== Rattus norvegicus Ppp1r13b, Protein phosphatase 1, regulatory subunit 13B ==

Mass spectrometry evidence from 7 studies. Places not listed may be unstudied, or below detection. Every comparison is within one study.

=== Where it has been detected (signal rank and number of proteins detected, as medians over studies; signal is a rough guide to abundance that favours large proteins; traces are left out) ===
- hippocampus; no. 3000 of 8500 (2 studies, 2400 to 3500)
- frontal cortex; no. 3900 of 6700 (1 study)
- INS-1E cells; no. 5200 of 10000 (1 study)
- heart; no. 4400 of 6400 (3 studies, 1900 to 4700)

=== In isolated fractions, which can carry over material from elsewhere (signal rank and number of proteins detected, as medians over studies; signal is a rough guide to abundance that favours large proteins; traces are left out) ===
- INS-1E cells, nucleus; no. 2500 of 9300 (1 study)

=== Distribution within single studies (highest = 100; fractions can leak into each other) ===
- fractions of INS-1E cells: nucleus 100, cytoplasm 54, whole 28, membranes 9

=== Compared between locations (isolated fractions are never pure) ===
- membrane fraction vs total lysate — Rattus norvegicus INS-1E cells — 3.5-fold lower (n=3)
- nucleus vs total lysate — Rattus norvegicus INS-1E cells — 3.3-fold higher (n=3)